**Aspartate aminotransferase (ROHU_026356) in Labeo rohita [A0A498MFS6]**

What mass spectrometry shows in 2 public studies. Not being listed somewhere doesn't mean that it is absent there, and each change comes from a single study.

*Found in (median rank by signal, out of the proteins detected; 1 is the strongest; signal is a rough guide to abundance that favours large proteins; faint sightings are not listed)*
* kidney | #81 of 820 (1 study)
* kidney (Labeo rohita with Edwardsiella tarda) | #100 of 660 (1 study)
* intestine | #200 of 2000 (1 study)